Ltf, Lactotransferrin, Mus musculus [P08071]

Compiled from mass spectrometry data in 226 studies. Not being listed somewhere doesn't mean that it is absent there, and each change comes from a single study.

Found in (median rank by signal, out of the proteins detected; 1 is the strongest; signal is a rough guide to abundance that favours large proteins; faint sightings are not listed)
* bone marrow neutrophils: rank 4 of 3700 (4 studies, 2 to 5)
* lung neutrophils: rank 8 of 4000 (2 studies, 8 to 9)
* lineage-negative bone marrow cells: rank 9 of 4000 (1 study)
* blood myeloid cells: rank 13 of 6000 (1 study)
* calvaria: rank 15 of 4600 (1 study)
* forearm bone: rank 18 of 6400 (1 study)
* pelvis: rank 18 of 6100 (1 study)
* bone marrow: rank 30 of 2600 (5 studies, 9 to 92)
* femur: rank 36 of 3700 (2 studies, 20 to 53)
* synovial fluid: rank 27 of 2000 (1 study)
* bone marrow myeloid cells: rank 11 of 300 (1 study)
* myeloid-derived suppressor cells: rank 12 of 340 (1 study)
* tear fluid: rank 28 of 1300 (2 studies)
* bronchoalveolar lavage fluid: rank 36 of 1100 (3 studies, 32 to 51)
* saliva: rank 72 of 2700 (1 study)
* urine: rank 44 of 610 (3 studies, 43 to 190)
* cancer-associated fibroblasts: rank 170 of 5500 (1 study)
* feces (microbial community with Mus musculus): rank 68 of 750 (1 study)
* trachea: rank 95 of 1300 (1 study)
* cochlea: rank 120 of 1300 (1 study)
* oral lavage: rank 48 of 200 (1 study)
* kidney abscess (Mus musculus with Staphylococcus aureus): rank 160 of 2100 (1 study)
* spleen: rank 330 of 6100 (13 studies, middle half 220 to 500)
* abscess interface (Mus musculus with Staphylococcus aureus): rank 200 of 2200 (1 study)
* cecal contents (microbial community with Mus musculus): rank 250 of 1800 (1 study)
* splenic red pulp macrophages: rank 530 of 6400 (1 study)
* peripheral nerve: rank 400 of 2900 (1 study)
* sperm: rank 460 of 3800 (2 studies, 400 to 520)
* ascites: rank 290 of 1500 (2 studies, 240 to 350)
* AML cells: rank 600 of 5600 (1 study)
* blood plasma (Mus musculus with Candida albicans): rank 170 of 450 (1 study)
* blood serum: rank 250 of 680 (4 studies, 150 to 310)
* hepatocellular carcinoma tumor: rank 320 of 1100 (1 study)
* fetal liver HSPCs: rank 600 of 3800 (1 study)
* colon (Mus musculus with Citrobacter rodentium): rank 680 of 4700 (1 study)
* efferent mesenteric lymph: rank 190 of 350 (1 study)
* epididymal white adipose tissue: rank 750 of 5500 (4 studies, 150 to 1600)
* blood plasma: rank 290 of 760 (13 studies, middle half 200 to 440)
* lung: rank 800 of 5400 (20 studies, middle half 390 to 1500)
* cecal submucosal edema: rank 510 of 2100 (1 study)
* afferent mesenteric lymph: rank 210 of 330 (1 study)
* colon epithelial cells: rank 990 of 6800 (3 studies, 540 to 1600)
* bone marrow stromal cells: rank 370 of 800 (1 study)
* cortical GFP-negative cells: rank 980 of 4700 (1 study)
* cerebrospinal fluid: rank 640 of 1900 (2 studies, 6 to 1300)
* microglia: rank 1400 of 6000 (5 studies, 590 to 2200)
* subcutaneous white adipose tissue: rank 1600 of 6900 (2 studies, 280 to 2900)
* bone marrow inflammatory monocytes: rank 1600 of 6700 (1 study)
* forepaw: rank 1200 of 3500 (1 study)
* colon: rank 1500 of 4800 (7 studies, 510 to 4000)
* lung tumor: rank 1700 of 5000 (2 studies, 1300 to 2000)
* lacrimal gland: rank 920 of 1500 (1 study)
* tibialis anterior muscle: rank 1200 of 2300 (2 studies, 1100 to 1200)
* heart: rank 1700 of 4600 (6 studies, 500 to 2800)
* bone marrow pro/pre-B cells: rank 1600 of 4200 (1 study)
* brown adipose tissue: rank 1800 of 5300 (4 studies, 1000 to 3600)
* pancreatic ductal adenocarcinoma xenograft (Homo sapiens with Mus musculus): rank 1300 of 2800 (1 study)
* pancreatic islets: rank 2200 of 7200 (2 studies, 2000 to 2400)
* paw skin: rank 2200 of 6900 (2 studies, 940 to 3400)
* subcutaneous adipose tissue: rank 2100 of 6200 (2 studies, 100 to 4200)
* blood basophils: rank 1700 of 3700 (1 study)
* pancreas: rank 2500 of 7900 (1 study)
* hepatocytes: rank 2000 of 4900 (2 studies, 1600 to 2500)
* glomeruli: rank 2900 of 9700 (1 study)
* thoracic aorta: rank 2600 of 7900 (1 study)
* left ventricle: rank 2100 of 5100 (2 studies, 1000 to 3200)
* kidney: rank 2500 of 6700 (7 studies, 1000 to 5100)
* glomerulus: rank 2400 of 6300 (3 studies, 1700 to 3100)
* sciatic nerve: rank 2400 of 6400 (3 studies, 370 to 4900)
* heart infarct border zone: rank 1700 of 2900 (1 study)
* colon epithelium (Mus musculus with Citrobacter rodentium): rank 2500 of 6300 (1 study)
* liver: rank 2400 of 6000 (39 studies, middle half 1300 to 2900)
* leukemia stem cells: rank 2600 of 6100 (2 studies, 2300 to 2800)
* aortic root: rank 1600 of 2400 (1 study)
* ovary: rank 2800 of 6900 (2 studies, 2000 to 3500)
* alveolar type 2 cells: rank 2100 of 3700 (1 study)
* diaphragm: rank 2900 of 6100 (1 study)
* small intestine: rank 3200 of 6900 (1 study)
* intestinal crypts: rank 2500 of 4100 (1 study)
* heart left ventricle: rank 2800 of 5100 (2 studies, 2400 to 3200)
* back skin: rank 2400 of 3600 (1 study)
* skeletal muscle: rank 2800 of 4600 (5 studies, 850 to 4100)
* dorsal root ganglion: rank 3700 of 7900 (3 studies, 620 to 4200)
* mammary xenograft tumor (Homo sapiens with Mus musculus): rank 3800 of 8100 (1 study)
* blood progenitor cells: rank 3900 of 8300 (1 study)
* spinal cord macrophages: rank 4000 of 8400 (1 study)
* embryo head: rank 3700 of 7400 (1 study)
* brain endothelial cells: rank 3500 of 6400 (2 studies, 2100 to 4900)
* bloodstream-form parasites (Trypanosoma brucei brucei with Mus musculus): rank 3200 of 5300 (1 study)
* visceral adipose tissue: rank 4200 of 8700 (1 study)
* cortex: rank 3800 of 6700 (1 study)
* intestinal epithelial cells: rank 4000 of 7300 (1 study)
* brain: rank 4300 of 7400 (2 studies, 1800 to 6700)
* stomach: rank 4500 of 8000 (2 studies, 4200 to 4700)
* neuroblastoma tumor: rank 4700 of 8200 (2 studies, 3900 to 5500)
* forebrain: rank 4600 of 7600 (1 study)
* kidney glomerulus: rank 5500 of 8800 (1 study)

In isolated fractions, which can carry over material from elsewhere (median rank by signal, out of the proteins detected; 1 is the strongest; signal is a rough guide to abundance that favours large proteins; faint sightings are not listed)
* bone marrow neutrophils, neutrophil extracellular traps (Mus musculus with SFTS virus): rank 3 of 4200 (1 study)
* bone marrow neutrophils, neutrophil extracellular traps: rank 4 of 4600 (1 study)
* bone marrow c-Kit+ cells, culture medium: rank 12 of 1000 (1 study)
* blood plasma, extracellular vesicles: rank 54 of 1500 (1 study)
* lung, soluble fraction: rank 250 of 1900 (1 study)
* lung, insoluble fraction: rank 280 of 2000 (1 study)
* lung, integral membranes: rank 320 of 2200 (1 study)
* blood serum, glycoprotein enrichment: rank 170 of 600 (1 study)
* lung, nuclear extract: rank 1100 of 7400 (1 study)
* bone marrow, cytoplasm: rank 1600 of 7300 (1 study)
* bone marrow, membranes: rank 2400 of 8500 (1 study)

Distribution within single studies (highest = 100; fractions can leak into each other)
* spleen 100, lung 56, thymus 1, kidney 1
* liver 100, kidney 96, brain 47
* bone marrow 100, spleen 17, lung 4, stomach 3, down to kidney 1
* paw skin 100, sciatic nerve 29, dorsal root ganglion 13

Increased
* voluntary wheel running vs sedentary, female mice at ZT4 — biceps femoris muscle of young mice — 2× (n=3)
* Candida albicans infection vs naive, in wild-type mice — blood plasma of C57BL/6J wild-type mice — 4.9× (n=6)
* yeast infection (72 h) vs naive, in wild-type mice — blood plasma of 8-week-old C57BL/6J wild-type mice — 4.9× (n=6)
* 12 days after Trypanosoma brucei brucei infection vs before infection, in control Black mice — blood plasma of C57BL/6 (Black) mice — 3.4× (n=3)
* 12 days after Trypanosoma brucei brucei infection vs before infection, in haptoglobin-knockout mice — blood plasma of haptoglobin-knockout mice — 3.5× (n=3)
* adenine-induced chronic kidney disease vs control diet, both vehicle-treated — blood serum of adult male C57BL/6JCrl mice — 1.9× (n=5)
* H. pylori gavage (4 weeks) vs water gavage — serum of mice — 8.6× (n=6)
* 4 weeks vs 1 week of age — brain of C57BL/6J mice — 4.7× (n=9)
* carbon black (162 µg, day 1) vs vehicle control — bronchoalveolar lavage fluid of mice after intratracheal instillation — 16× (n=3)
* LPS (48 h) vs unchallenged, wild type mice — bronchoalveolar lavage fluid of mice — 4.6×
* LPS (48 h) vs unchallenged, mannose receptor knockout mice — bronchoalveolar lavage fluid of mice — 7×
* DSS colitis day 80 vs healthy — decellularized extracellular matrix of colon from mice — quantified only in DSS day 80 (n=5)
* wild-type C. rodentium-attached cells (6 dpi) vs uninfected — EpCAM+ colonic epithelial cells sorted from distal colon of C57BL/6 mice — 3.4× (n=3)
* treated vs untreated — distal colon of mice — 26× (n=8)
* RDEB vs wild type, 3-4 weeks old — forepaws of mice — 7.2× (n=3)
* wild-type Citrobacter rodentium infection vs uninfected — intestinal epithelial cells isolated from the colon of mice — 3.1× (n=2)
* unilateral ureteral obstruction vs sham operation — kidney of adult mice — quantified only in UUO (n=5)
* ischemia-reperfusion injury vs sham, both on control diet — kidney of male mice — 6.6× (n=3)
* ischemia-reperfusion injury vs sham, both on methionine-deprived diet — kidney of male mice — 3.4× (n=3)
* high-fat diet, L-NAME and chronic hypoxia vs standard chow diet — left ventricle of adult mice — 2.8× (n=5)
* Slc6a6 (TauT) knockout vs wild type — Lin-negative leukemia stem cells sorted from spleens of leukemic mice — 5.1× (n=5)
* Apc/Smad4 intestinal cancer cachexia vs wild-type littermates, males — liver of C57BL/6N-background mice — 2× (n=2)
* CDAHFD vs regular chow — liver of mice — 3.8× (n=6)
* hepatocyte Tsc1 knockout with RagA GTP vs wild type — livers of adult female mice after 24 h fasting — 2.1× (n=4)
* liver-specific Lonp1 knockout vs wild type — liver of mice — 2.8× (n=3)
* hepatocyte Atg7 knockout with p62 S351A vs control — cytoplasmic fraction of livers from 3-month-old C57BL/6 mice — 2.4×
* C26 tumour-bearing cachexia vs PBS control, both vehicle-treated — liver of adult male CD2F1 mice — 2.7× (n=4)
* fast food-mimicking diet vs low-fat diet, both at 22 °C for 24 weeks — liver of adult male mice — 2.5× (n=6)
* high-fat diet vs normal chow diet — liver of mice — 2.3× (n=8)
* LPS vs saline control — lung of adult male C57BL/6 mice — 12× (n=3)
* LPS plus insulin vs saline control — lung of adult male C57BL/6 mice — 11× (n=3)
* 4T1 tumor-bearing sham-irradiated vs non-tumor-bearing control — lungs of adult female Balb/c mice — 12× (n=4)
* cerulein-induced acute pancreatitis vs sham — pancreas of mice — 4.4× (n=6)
* treated vs untreated — proximal colon of mice — 160× (n=8)
* Pkp2 conditional knockout vs control — right ventricle of mice — 2.1× (n=5)
* high-fat diet, L-NAME and chronic hypoxia vs standard chow diet — right ventricle of adult mice — 4× (n=4)
* imiquimod with vehicle gel vs vehicle gel only — back skin of adult mice — 36× (n=6)
* proximal tubule megalin deletion vs Cre-negative control, before cardiac arrest and CPR — 24 h urine collections from adult LRP2(fl/fl);apoE-Cre mice — 11× (n=2)

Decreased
* Stab2 knockout vs Stab2 wild type, both on ApoE knockout background — blood plasma of ApoE knockout mice — 1.6× (n=5)
* Stab2 knockout vs wild type — blood plasma of mice — 2× (n=5)
* GATA-2 -77 enhancer mutant vs wild type — FACS-sorted blood progenitor cells from mice — 37× (n=3)
* methyl beta-cyclodextrin (24 h) vs vehicle — membrane fraction of bone marrow cells from INR leukemic mice cultured ex vivo — 1.9× (n=3)
* leukemia with heterozygous mutant IL7R vs control pro/pre-B cells — sorted CD45-intermediate B220-intermediate IgM-negative pro- and pre-B cell precursors from bone marrow of mice — 2.2× (n=3)
* high-fat diet vs normal chow diet — interscapular brown adipose tissue of mice — 1.9× (n=4)
* neonatal vs normal-hearing adult — cochleae of male BALB/c mice vs cochleae of adult male BALB/c mice — quantified only in Normal adult (n=3)
* methionine-deprived diet vs control diet, both after ischemia-reperfusion injury — kidney of male mice — 1.8× (n=3)
* Cideb ASO vs control ASO, both on CDAHFD — liver of mice fed a choline-deficient, L-amino acid-defined, high-fat diet — 2.1× (n=6)
* 4 weeks vs 1 week of age — liver of C57BL/6J mice — 9.9× (n=10)
* bleomycin (21 days) vs PBS, in wild type — lung of adult C57BL/6J mice — 1.5× (n=3)
* Ndufs4 knockout vs non-targeting control — allograft tumors of mouse melanoma cells grown in C57BL/6 mice — 5.8× (n=4)
* zileuton vs vehicle gel, both with imiquimod — back skin of adult mice — 7.2× (n=6)
* cligosiban vs vehicle gel, both with imiquimod — back skin of adult mice — 13× (n=6)
* anti-IL-17RA antibody vs vehicle gel, both with imiquimod — back skin of adult mice — 13× (n=6)

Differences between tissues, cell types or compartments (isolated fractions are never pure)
* isolated brain endothelial cells vs full brain tissue — Mus musculus — quantified only in Brain endothelial cells (n=4)
* dorsal spinal cord vs dorsal root ganglia — Mus musculus — quantified only in DRG (n=6)
* kidney vs brain — Mus musculus — 2× higher (n=2)
* kidney vs liver, ZT4 — Mus musculus nuclear extract — 1.8× lower (n=3)
* abscess vs cortex, 4 days post infection — Mus musculus — 11× higher (n=3)
* liver vs brain — Mus musculus — 2.1× higher (n=2)
* lung vs kidney — Mus musculus — 220× higher (n=3)
* lung vs liver, ZT7 — Mus musculus nuclear extract — 11× higher (n=3)
* thymus vs spleen — Mus musculus — 350× lower (n=3)